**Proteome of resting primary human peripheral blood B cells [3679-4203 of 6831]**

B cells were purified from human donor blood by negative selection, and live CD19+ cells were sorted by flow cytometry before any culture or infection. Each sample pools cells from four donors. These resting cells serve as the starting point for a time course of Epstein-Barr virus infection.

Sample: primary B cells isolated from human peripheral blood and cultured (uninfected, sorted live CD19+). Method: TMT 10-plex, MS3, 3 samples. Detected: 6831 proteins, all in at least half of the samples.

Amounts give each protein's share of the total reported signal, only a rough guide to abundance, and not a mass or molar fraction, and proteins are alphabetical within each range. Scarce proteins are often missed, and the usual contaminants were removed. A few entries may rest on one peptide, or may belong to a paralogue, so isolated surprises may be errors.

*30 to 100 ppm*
Gene	Protein name
AAMDC	Mth938 domain-containing protein
AATF	Protein AATF
ABCB10	ATP-binding cassette sub-family B member 10, mitochondrial
ABT1	Activator of basal transcription 1
ACACA	Acetyl-CoA carboxylase 1
ACP1	Low molecular weight phosphotyrosine protein phosphatase
ADAT1	tRNA-specific adenosine deaminase 1
ADNP2	Activity-dependent neuroprotector homeobox protein 2
ADPRH	ADP-ribosylhydrolase ARH1
ADSS2	Adenylosuccinate synthetase isozyme 2
AFF1	AF4/FMR2 family member 1
AFG2B	ATPase family gene 2 protein homolog B
AGGF1	Angiogenic factor with G patch and FHA domains 1
AGO3	Protein argonaute-3
AIM2	Interferon-inducible protein AIM2
AKAP1	A-kinase anchor protein 1, mitochondrial
ALDH1A2	Retinal dehydrogenase 2
ALKBH8	tRNA (carboxymethyluridine(34)-5-O)-methyltransferase ALKBH8
ANKIB1	Ankyrin repeat and IBR domain-containing protein 1
ANKRD17	Ankyrin repeat domain-containing protein 17
ANKRD27	Ankyrin repeat domain-containing protein 27
AP4E1	AP-4 complex subunit epsilon-1
ARF5	ADP-ribosylation factor 5
ARHGAP31	Rho GTPase-activating protein 31
ARID3B	AT-rich interactive domain-containing protein 3B
ARL6IP4	ADP-ribosylation factor-like protein 6-interacting protein 4
ARL8A	ADP-ribosylation factor-like protein 8A
ARPP19	cAMP-regulated phosphoprotein 19
ASAP1	Arf-GAP with SH3 domain, ANK repeat and PH domain-containing protein 1
ASPH	Aspartyl/asparaginyl beta-hydroxylase
ATAD3A	ATPase family AAA domain-containing protein 3A
ATG14	Beclin 1-associated autophagy-related key regulator
ATG3	Ubiquitin-like-conjugating enzyme ATG3
ATG4B	Cysteine protease ATG4B
ATOX1	Copper transport protein ATOX1
ATP5PF	ATP synthase peripheral stalk subunit F6, mitochondrial
ATP6V1F	V-type proton ATPase subunit F
AUH	Methylglutaconyl-CoA hydratase, mitochondrial
AUP1	Lipid droplet-regulating VLDL assembly factor AUP1
B3GAT3	Galactosylgalactosylxylosylprotein 3-beta-glucuronosyltransferase 3
BABAM2	BRISC and BRCA1-A complex member 2
BAG1	BAG family molecular chaperone regulator 1
BAP1	Ubiquitin carboxyl-terminal hydrolase BAP1
BCAS3	BCAS3 microtubule associated cell migration factor
BCL2L11	Bcl-2-like protein 11
BCL9L	B-cell CLL/lymphoma 9-like protein
BICD2	Protein bicaudal D homolog 2
BLTP3B	Bridge-like lipid transfer protein family member 3B
BORCS6	BLOC-1-related complex subunit 6
BRK1	Protein BRICK1
BRMS1	Breast cancer metastasis-suppressor 1
BTD	Biotinidase
BTF3L4	Transcription factor BTF3 homolog 4
BUD23	18S rRNA (guanine-N(7))-methyltransferase
C11orf54	Ester hydrolase C11orf54
C11orf98	Uncharacterized protein C11orf98
C19orf47	Uncharacterized protein C19orf47
C7orf25	UPF0415 protein C7orf25
CAAP1	Caspase activity and apoptosis inhibitor 1
CALD1	Caldesmon
CAMK1D	Calcium/calmodulin-dependent protein kinase type 1D
CARD8	Caspase recruitment domain-containing protein 8
CASP10	Caspase-10
CASP9	Caspase-9
CBX1	Chromobox protein homolog 1
CBX8	Chromobox protein homolog 8
CCDC59	Thyroid transcription factor 1-associated protein 26
CCDC69	Coiled-coil domain-containing protein 69
CCDC82	Coiled-coil domain-containing protein 82
CCNH	Cyclin-H
CCP110	Centriolar coiled-coil protein of 110 kDa
CCZ1	Vacuolar fusion protein CCZ1 homolog
CD1C	T-cell surface glycoprotein CD1c
CD38	ADP-ribosyl cyclase/cyclic ADP-ribose hydrolase 1
CD9	CD9 antigen
CD99	CD99 antigen
CDC42BPB	Serine/threonine-protein kinase MRCK beta
CDKAL1	Threonylcarbamoyladenosine tRNA methylthiotransferase
CEP41	Centrosomal protein of 41 kDa
CEP85	Centrosomal protein of 85 kDa
CFL2	Cofilin-2
CGNL1	Cingulin-like protein 1
CHCHD6	MICOS complex subunit MIC25
CHD9	Chromodomain-helicase-DNA-binding protein 9
CHML	Rab proteins geranylgeranyltransferase component A 2
CLEC3B	Tetranectin
CLPP	ATP-dependent Clp protease proteolytic subunit, mitochondrial
CMTR2	Cap-specific mRNA (nucleoside-2'-O-)-methyltransferase 2
CNOT10	CCR4-NOT transcription complex subunit 10
CNOT6L	CCR4-NOT transcription complex subunit 6-like
CNPY2	Protein canopy homolog 2
COASY	Bifunctional coenzyme A synthase
COMMD1	COMM domain-containing protein 1
COPS5	COP9 signalosome complex subunit 5
COX17	Cytochrome c oxidase copper chaperone
COX7B	Cytochrome c oxidase subunit 7B, mitochondrial
CPSF3	Cleavage and polyadenylation specificity factor subunit 3
CRTC3	CREB-regulated transcription coactivator 3
CSNK1G3	Casein kinase I isoform gamma-3
CTSB	Cathepsin B
CXCR4	C-X-C chemokine receptor type 4
CXorf38	Uncharacterized protein CXorf38
CXXC5	CXXC-type zinc finger protein 5
CYP20A1	Cytochrome P450 20A1
CYRIA	CYFIP-related Rac1 interactor A
CYTIP	Cytohesin-interacting protein
DAGLB	Diacylglycerol lipase-beta
DAPP1	Dual adapter for phosphotyrosine and 3-phosphotyrosine and 3-phosphoinositide
DCAF11	DDB1- and CUL4-associated factor 11
DCAF6	DDB1- and CUL4-associated factor 6
DCTN6	Dynactin subunit 6
DDX28	Probable ATP-dependent RNA helicase DDX28
DDX3Y	ATP-dependent RNA helicase DDX3Y
DDX52	Probable ATP-dependent RNA helicase DDX52
DENND1C	DENN domain-containing protein 1C
DENND5B	DENN domain-containing protein 5B
DERPC	Decreased expression in renal and prostate cancer protein
DHX35	Probable ATP-dependent RNA helicase DHX35
DIPK1A	Divergent protein kinase domain 1A
DIS3L	DIS3-like exonuclease 1
DNAJC16	DnaJ homolog subfamily C member 16
DNTTIP1	Deoxynucleotidyltransferase terminal-interacting protein 1
DR1	Protein Dr1
DTX2	Probable E3 ubiquitin-protein ligase DTX2
DYNC1LI2	Cytoplasmic dynein 1 light intermediate chain 2
EARS2	Nondiscriminating glutamyl-tRNA synthetase EARS2, mitochondrial
EED	Polycomb protein EED
EHBP1	EH domain-binding protein 1
EIF2B5	Translation initiation factor eIF2B subunit epsilon
EIF3F	Eukaryotic translation initiation factor 3 subunit F
EIF4A1	Eukaryotic initiation factor 4A-I
EIF4E2	Eukaryotic translation initiation factor 4E type 2
EIPR1	EARP and GARP complex-interacting protein 1
ELOC	Elongin-C
ENOPH1	Enolase-phosphatase E1
ERLIN2	Erlin-2
ESS2	Splicing factor ESS-2 homolog
ETF1	Eukaryotic peptide chain release factor subunit 1
EXOC6B	Exocyst complex component 6B
EXOSC1	Exosome complex component CSL4
F11R	Junctional adhesion molecule A
FADD	FAS-associated death domain protein
FAM111A	Serine protease FAM111A
FAM120B	Constitutive coactivator of peroxisome proliferator-activated receptor gamma
FAM53B	Protein FAM53B
FBH1	F-box DNA helicase 1
FBXO28	F-box only protein 28
FBXW11	F-box/WD repeat-containing protein 11
FCER2	Low affinity immunoglobulin epsilon Fc receptor
FERRY3	Ferry endosomal RAB5 effector complex subunit 3
FNDC3A	Fibronectin type-III domain-containing protein 3A
FOXK2	Forkhead box protein K2
FTH1	Ferritin heavy chain
FTO	Alpha-ketoglutarate-dependent dioxygenase FTO
FUCA1	Tissue alpha-L-fucosidase
FUT8	Alpha-(1,6)-fucosyltransferase
GABPB1	GA-binding protein subunit beta-1
GADD45GIP1	Large ribosomal subunit protein mL64
GCA	Grancalcin
GM2A	Ganglioside GM2 activator
GMPPB	Mannose-1-phosphate guanylyltransferase catalytic subunit beta
GNA12	Guanine nucleotide-binding protein subunit alpha-12
GOLM2	Protein GOLM2
GOSR1	Golgi SNAP receptor complex member 1
GPATCH2	G patch domain-containing protein 2
GPR183	G-protein coupled receptor 183
GPSM3	G-protein-signaling modulator 3
GPX7	Glutathione peroxidase 7
GRWD1	Glutamate-rich WD repeat-containing protein 1
GSE1	Genetic suppressor element 1
GSTCD	Glutathione S-transferase C-terminal domain-containing protein
GTF2A2	Transcription initiation factor IIA subunit 2
GUK1	Guanylate kinase
GYS1	Glycogen [starch] synthase, muscle
H1-1	Histone H1.1
HDHD5	Haloacid dehalogenase-like hydrolase domain-containing 5
HERC2	E3 ubiquitin-protein ligase HERC2
HIVEP1	Zinc finger protein 40
HLA-DMB	HLA class II histocompatibility antigen, DM beta chain
HLA-E	HLA class I histocompatibility antigen, alpha chain E
HLA-F	HLA class I histocompatibility antigen, alpha chain F
HMCES	Abasic site processing protein HMCES
HPS4	BLOC-3 complex member HPS4
HSDL1	Inactive hydroxysteroid dehydrogenase-like protein 1
HSPA14	Heat shock 70 kDa protein 14
IBTK	Inhibitor of Bruton tyrosine kinase
ICAM2	Intercellular adhesion molecule 2
ICE1	Little elongation complex subunit 1
ICE2	Little elongation complex subunit 2
IDI1	Isopentenyl-diphosphate Delta-isomerase 1
IFI30	Gamma-interferon-inducible lysosomal thiol reductase
IFIH1	Interferon-induced helicase C domain-containing protein 1
IFNGR1	Interferon gamma receptor 1
IFT74	Intraflagellar transport protein 74 homolog
ILVBL	2-hydroxyacyl-CoA lyase 2
IMP4	U3 small nucleolar ribonucleoprotein protein IMP4
ING3	Inhibitor of growth protein 3
INPP5F	Phosphatidylinositide phosphatase SAC2
INTS14	Integrator complex subunit 14
INTS8	Integrator complex subunit 8
IPO4	Importin-4
ITCH	E3 ubiquitin-protein ligase Itchy homolog
ITGA2B	Integrin alpha-IIb
ITGAM	Integrin alpha-M
ITSN1	Intersectin-1
KANSL1	KAT8 regulatory NSL complex subunit 1
KANSL2	KAT8 regulatory NSL complex subunit 2
KAT6B	Histone acetyltransferase KAT6B
KCTD18	BTB/POZ domain-containing protein KCTD18
KIAA1191	Putative monooxygenase p33MONOX
KIF21B	Kinesin-like protein KIF21B
KMT5A	N-lysine methyltransferase KMT5A
LAMP1	Lysosome-associated membrane glycoprotein 1
LAMTOR2	Ragulator complex protein LAMTOR2
LAMTOR5	Ragulator complex protein LAMTOR5
LENG1	Leukocyte receptor cluster member 1
LGALS3BP	Galectin-3-binding protein
LIMK1	LIM domain kinase 1
LIN9	Protein lin-9 homolog
LMAN2	Vesicular integral-membrane protein VIP36
LPCAT3	Lysophospholipid acyltransferase 5
LPP	Lipoma-preferred partner
LSM7	U6 snRNA-associated Sm-like protein LSm7
LUC7L	Putative RNA-binding protein Luc7-like 1
MACROD1	ADP-ribose glycohydrolase MACROD1
MAF1	Repressor of RNA polymerase III transcription MAF1 homolog
MAN1B1	Endoplasmic reticulum mannosyl-oligosaccharide 1,2-alpha-mannosidase
MAN2B1	Lysosomal alpha-mannosidase
MANF	Mesencephalic astrocyte-derived neurotrophic factor
MAP2	Microtubule-associated protein 2
MAP2K6	Dual specificity mitogen-activated protein kinase kinase 6
MAP4K5	Mitogen-activated protein kinase kinase kinase kinase 5
MARS2	Methionine--tRNA ligase, mitochondrial
MCMBP	Mini-chromosome maintenance complex-binding protein
MCRIP1	Mapk-regulated corepressor-interacting protein 1
MEAF6	Chromatin modification-related protein MEAF6
MED15	Mediator of RNA polymerase II transcription subunit 15
MED16	Mediator of RNA polymerase II transcription subunit 16
MED18	Mediator of RNA polymerase II transcription subunit 18
MED22	Mediator of RNA polymerase II transcription subunit 22
MED26	Mediator of RNA polymerase II transcription subunit 26
MED29	Mediator of RNA polymerase II transcription subunit 29
MEF2D	Myocyte-specific enhancer factor 2D
MGME1	Mitochondrial genome maintenance exonuclease 1
Mgu	Uroporphyrinogen-III synthase
MIX23	Protein MIX23
MLKL	Mixed lineage kinase domain-like protein
MMS19	MMS19 nucleotide excision repair protein homolog
MMTAG2	Multiple myeloma tumor-associated protein 2
MNAT1	CDK-activating kinase assembly factor MAT1
MOB2	MOB kinase activator 2
MOB3B	MOB kinase activator 3B
MON2	Protein MON2 homolog
MOSPD2	Motile sperm domain-containing protein 2
MPST	3-mercaptopyruvate sulfurtransferase
MRI1	Methylthioribose-1-phosphate isomerase
MRM3	rRNA methyltransferase 3, mitochondrial
MRPL14	Large ribosomal subunit protein uL14m
MRPL17	Large ribosomal subunit protein bL17m
MRPL2	Large ribosomal subunit protein uL2m
MRPL37	Large ribosomal subunit protein mL37
MRPL40	Large ribosomal subunit protein mL40
MRPL43	Large ribosomal subunit protein mL43
MRPL44	Large ribosomal subunit protein mL44
MRPL50	Large ribosomal subunit protein mL50
MRPL53	Large ribosomal subunit protein mL53
MRPL54	Large ribosomal subunit protein mL54
MRPL57	Large ribosomal subunit protein mL63
MRPS18A	Large ribosomal subunit protein mL66
MRPS2	Small ribosomal subunit protein uS2m
MRPS28	Small ribosomal subunit protein bS1m
MRPS30	Large ribosomal subunit protein mL65
MRPS34	Small ribosomal subunit protein mS34
MRTFA	Myocardin-related transcription factor A
MSL1	Male-specific lethal 1 homolog
MSL2	E3 ubiquitin-protein ligase MSL2
MTCL2	Microtubule cross-linking factor 2
MTG2	Mitochondrial ribosome-associated GTPase 2
MTHFD1L	Monofunctional C1-tetrahydrofolate synthase, mitochondrial
MTNAP1	Mitochondrial nucleoid-associated protein 1
MTPAP	Poly(A) RNA polymerase, mitochondrial
MTPN	Myotrophin
MVB12A	Multivesicular body subunit 12A
MYD88	Myeloid differentiation primary response protein MyD88
MYG1	MYG1 exonuclease
MYSM1	Deubiquitinase MYSM1
NAA35	N-alpha-acetyltransferase 35, NatC auxiliary subunit
NAA50	N-alpha-acetyltransferase 50
NAAA	N-acylethanolamine-hydrolyzing acid amidase
NAE1	NEDD8-activating enzyme E1 regulatory subunit
NBEA	Neurobeachin
NBEAL2	Neurobeachin-like protein 2
NCF4	Neutrophil cytosol factor 4
NDC1	Nucleoporin NDC1
NDUFA4	Cytochrome c oxidase subunit NDUFA4
NDUFA5	NADH dehydrogenase [ubiquinone] 1 alpha subcomplex subunit 5
NDUFAF1	Complex I intermediate-associated protein 30, mitochondrial
NDUFB1	NADH dehydrogenase [ubiquinone] 1 beta subcomplex subunit 1
NDUFB5	NADH dehydrogenase [ubiquinone] 1 beta subcomplex subunit 5, mitochondrial
NDUFS2	NADH dehydrogenase [ubiquinone] iron-sulfur protein 2, mitochondrial
NEURL4	Neuralized-like protein 4
NFIC	Nuclear factor 1 C-type
NIPSNAP1	Protein NipSnap homolog 1
NIPSNAP3B	Protein NipSnap homolog 3B
NLN	Neurolysin, mitochondrial
NLRP2	NACHT, LRR and PYD domains-containing protein 2
NMT2	Glycylpeptide N-tetradecanoyltransferase 2
NOC4L	Nucleolar complex protein 4 homolog
NOL11	Nucleolar protein 11
NOL9	Polynucleotide 5'-hydroxyl-kinase NOL9
NQO2	Ribosyldihydronicotinamide dehydrogenase [quinone]
NRDC	Nardilysin
NSUN4	5-cytosine rRNA methyltransferase NSUN4
NUFIP2	FMR1-interacting protein NUFIP2
NUP35	Nucleoporin NUP35
NXT2	NTF2-related export protein 2
OSTM1	Osteopetrosis-associated transmembrane protein 1
OXA1L	Mitochondrial inner membrane protein OXA1L
P2RY10	Putative P2Y purinoceptor 10
PAF1	RNA polymerase II-associated factor 1 homolog
PAIP1	Polyadenylate-binding protein-interacting protein 1
PARP12	Protein mono-ADP-ribosyltransferase PARP12
PATL1	Protein PAT1 homolog 1
PCBD2	Pterin-4-alpha-carbinolamine dehydratase 2
PCYOX1	Prenylcysteine oxidase 1
PDHB	Pyruvate dehydrogenase E1 component subunit beta, mitochondrial
PEF1	Peflin
PFDN4	Prefoldin subunit 4
PFDN5	Prefoldin subunit 5
PFN2	Profilin-2
PGK2	Phosphoglycerate kinase 2
PGM3	Phosphoacetylglucosamine mutase
PGRMC2	Membrane-associated progesterone receptor component 2
PHF21A	PHD finger protein 21A
PHKA2	Phosphorylase b kinase regulatory subunit alpha, liver isoform
PHKB	Phosphorylase b kinase regulatory subunit beta
PHPT1	14 kDa phosphohistidine phosphatase
PIAS4	E3 SUMO-protein ligase PIAS4
PIGK	GPI-anchor transamidase
PIK3CA	Phosphatidylinositol 4,5-bisphosphate 3-kinase catalytic subunit alpha isoform
PKN2	Serine/threonine-protein kinase N2
PM20D2	Xaa-Arg dipeptidase
PMS1	PMS1 protein homolog 1
PMVK	Phosphomevalonate kinase
PNO1	RNA-binding protein PNO1
POLA1	DNA polymerase alpha catalytic subunit
POLR1F	DNA-directed RNA polymerase I subunit RPA43
POLR2H	DNA-directed RNA polymerases I, II, and III subunit RPABC3
POLR2J	DNA-directed RNA polymerase II subunit RPB11-a
PPFIBP2	Liprin-beta-2
PPIF	Peptidyl-prolyl cis-trans isomerase F, mitochondrial
PPP1R7	Protein phosphatase 1 regulatory subunit 7
PPP2R1B	Serine/threonine-protein phosphatase 2A 65 kDa regulatory subunit A beta isoform
PPP3CB	Serine/threonine-protein phosphatase 2B catalytic subunit beta isoform
PPP3CC	Serine/threonine-protein phosphatase 2B catalytic subunit gamma isoform
PPP4C	Serine/threonine-protein phosphatase 4 catalytic subunit
PPT1	Palmitoyl-protein thioesterase 1
PRORP	Mitochondrial ribonuclease P catalytic subunit
PRR3	Proline-rich protein 3
PRXL2A	Peroxiredoxin-like 2A
PSMB7	Proteasome subunit beta type-7
PSMD7	26S proteasome non-ATPase regulatory subunit 7
PSME3	Proteasome activator complex subunit 3
PSME4	Proteasome activator complex subunit 4
PTCD3	Small ribosomal subunit protein mS39
PTGR3	Prostaglandin reductase 3
PWWP2A	PWWP domain-containing protein 2A
PYCR2	Pyrroline-5-carboxylate reductase 2
RAB12	Ras-related protein Rab-12
RAB24	Ras-related protein Rab-24
RAB35	Ras-related protein Rab-35
RAB5B	Ras-related protein Rab-5B
RALBP1	RalA-binding protein 1
RANBP1	Ran-specific GTPase-activating protein
RASSF5	Ras association domain-containing protein 5
RBM12B	RNA-binding protein 12B
RBM7	RNA-binding protein 7
RCHY1	RING finger and CHY zinc finger domain-containing protein 1
REPIN1	DNA-binding protein REPIN1
RER1	Protein RER1
RFC3	Replication factor C subunit 3
RFX7	DNA-binding protein RFX7
RHOT2	Mitochondrial Rho GTPase 2
RILPL2	RILP-like protein 2
RIOK2	Serine/threonine-protein kinase RIO2
RMND5A	E3 ubiquitin-protein transferase RMND5A
RNF114	E3 ubiquitin-protein ligase RNF114
RNF123	E3 ubiquitin-protein ligase RNF123
RNF175	RING finger protein 175
RNF2	E3 ubiquitin-protein ligase RING2
RPA3	Replication protein A 14 kDa subunit
RPL37	Large ribosomal subunit protein eL37
RPL7L1	Ribosomal protein uL30-like
RPLP2	Large ribosomal subunit protein P2
RPP40	Ribonuclease P protein subunit p40
RPS4Y1	Small ribosomal subunit protein eS4, Y isoform 1
RPS6KB2	Ribosomal protein S6 kinase beta-2
RRAS	Ras-related protein R-Ras
RRP7A	Ribosomal RNA-processing protein 7 homolog A
RUFY3	Protein RUFY3
SACS	Sacsin
SAMD1	Sterile alpha motif domain-containing protein 1
SARM1	NAD(+) hydrolase SARM1
SCARB2	Lysosome membrane protein 2
SCRN2	Secernin-2
SDCCAG8	Serologically defined colon cancer antigen 8
SEC11A	Signal peptidase complex catalytic subunit SEC11A
SEC24D	Protein transport protein Sec24D
SELENOF	Selenoprotein F
SENP1	Sentrin-specific protease 1
SENP6	Sentrin-specific protease 6
SEPHS2	Selenide, water dikinase 2
SEPSECS	O-phosphoseryl-tRNA(Sec) selenium transferase
SERGEF	Secretion-regulating guanine nucleotide exchange factor
SERPINH1	Serpin H1
SETD1B	Histone-lysine N-methyltransferase SETD1B
SFN	14-3-3 protein sigma
SHFL	Shiftless antiviral inhibitor of ribosomal frameshifting protein
SIN3B	Paired amphipathic helix protein Sin3b
SLBP	Histone RNA hairpin-binding protein
SLC2A1	Solute carrier family 2, facilitated glucose transporter member 1
SLC30A9	Proton-coupled zinc antiporter SLC30A9, mitochondrial
SLC7A6OS	Probable RNA polymerase II nuclear localization protein SLC7A6OS
SLFN11	Schlafen family member 11
SLX9	Ribosome biogenesis protein SLX9 homolog
SMG9	Nonsense-mediated mRNA decay factor SMG9
SNAPIN	SNARE-associated protein Snapin
SNRK	SNF-related serine/threonine-protein kinase
SNRPF	Small nuclear ribonucleoprotein F
SNX4	Sorting nexin-4
SOS2	Son of sevenless homolog 2
SPART	Spartin
SPCS3	Signal peptidase complex subunit 3
SPOUT1	28S rRNA (uridine-N(3))-methyltransferase
SPTLC1	Serine palmitoyltransferase 1
SRP19	Signal recognition particle 19 kDa protein
SRPK1	SRSF protein kinase 1
STAM2	Signal transducing adapter molecule 2
STK17B	Serine/threonine-protein kinase 17B
STK38L	Serine/threonine-protein kinase 38-like
STX17	Syntaxin-17
SUMF2	Inactive C-alpha-formylglycine-generating enzyme 2
SURF2	Surfeit locus protein 2
SYAP1	Synapse-associated protein 1
SZT2	KICSTOR complex protein SZT2
TAF5L	TAF5-like RNA polymerase II p300/CBP-associated factor-associated factor 65 kDa subunit 5L
TAGAP	T-cell activation Rho GTPase-activating protein
TAOK2	Serine/threonine-protein kinase TAO2
TAPBP	Tapasin
TATDN3	Deoxyribonuclease TATDN3
TBL1XR1	F-box-like/WD repeat-containing protein TBL1XR1
TDRD3	Tudor domain-containing protein 3
TEC	Tyrosine-protein kinase Tec
TECR	Very-long-chain enoyl-CoA reductase
TESK2	Dual specificity testis-specific protein kinase 2
THEM4	Acyl-coenzyme A thioesterase THEM4
THEMIS2	Protein THEMIS2
THUMPD2	U6 snRNA (guanine-N(2))-methyltransferase THUMPD2
TIFA	TRAF-interacting protein with FHA domain-containing protein A
TIMM10B	Mitochondrial import inner membrane translocase subunit Tim10 B
TIPRL	TIP41-like protein
TJAP1	Tight junction-associated protein 1
TM9SF3	Transmembrane 9 superfamily member 3
TM9SF4	Transmembrane 9 superfamily member 4
TMC6	Transmembrane channel-like protein 6
TMED1	Transmembrane emp24 domain-containing protein 1
TMED5	Transmembrane emp24 domain-containing protein 5
TMLHE	Trimethyllysine dioxygenase, mitochondrial
TNK2	Activated CDC42 kinase 1
TNKS1BP1	182 kDa tankyrase-1-binding protein
TOMM20	Mitochondrial import receptor subunit TOM20 homolog
TOPBP1	DNA topoisomerase 2-binding protein 1
TOR1AIP2	Torsin-1A-interacting protein 2
TOR3A	Torsin-3A
TOX4	TOX high mobility group box family member 4
TRA2A	Transformer-2 protein homolog alpha
TRAF5	TNF receptor-associated factor 5
TRAFD1	TRAF-type zinc finger domain-containing protein 1
TRAPPC5	Trafficking protein particle complex subunit 5
TRIM24	Transcription intermediary factor 1-alpha
TRIM34	E3 ubiquitin-protein ligase TRIM34
TSC1	Hamartin
TSEN2	tRNA-splicing endonuclease subunit Sen2
TSPYL1	Testis-specific Y-encoded-like protein 1
TSSC4	U5 small nuclear ribonucleoprotein TSSC4
TTC14	Tetratricopeptide repeat protein 14
TTC39C	Tetratricopeptide repeat protein 39C
TTC4	Tetratricopeptide repeat protein 4
TTC9C	Tetratricopeptide repeat protein 9C
TWNK	Twinkle mtDNA helicase
TXN	Thioredoxin
UBAP2	Ubiquitin-associated protein 2
UBASH3B	Ubiquitin-associated and SH3 domain-containing protein B
UBE2J1	Ubiquitin-conjugating enzyme E2 J1
UBR3	E3 ubiquitin-protein ligase UBR3
UNC119	Protein unc-119 homolog A
UNC93B1	Protein unc-93 homolog B1
URB2	Unhealthy ribosome biogenesis protein 2 homolog
USP3	Ubiquitin carboxyl-terminal hydrolase 3
VIPAS39	Spermatogenesis-defective protein 39 homolog
VPS26C	Vacuolar protein sorting-associated protein 26C
VPS28	Vacuolar protein sorting-associated protein 28 homolog
VPS36	Vacuolar protein-sorting-associated protein 36
WBP2	WW domain-binding protein 2
WDR46	WD repeat-containing protein 46
WDR7	WD repeat-containing protein 7
WDR74	WD repeat-containing protein 74
XRCC4	DNA repair protein XRCC4
ZBTB40	Zinc finger and BTB domain-containing protein 40
ZC3H12D	Probable ribonuclease ZC3H12D
ZCCHC7	Zinc finger CCHC domain-containing protein 7
ZFAND6	AN1-type zinc finger protein 6
ZFP91	E3 ubiquitin-protein ligase ZFP91
ZFYVE1	Zinc finger FYVE domain-containing protein 1
ZMIZ2	Zinc finger MIZ domain-containing protein 2
ZMPSTE24	CAAX prenyl protease 1 homolog
ZNF236	Zinc finger protein 236
ZNF267	Zinc finger protein 267
ZNF268	Zinc finger protein 268
ZNF296	Zinc finger protein 296
ZNF460	Zinc finger protein 460
ZNF581	Zinc finger protein 581
ZNF668	Zinc finger protein 668
ZNF721	Zinc finger protein 721
ZNF770	Zinc finger protein 770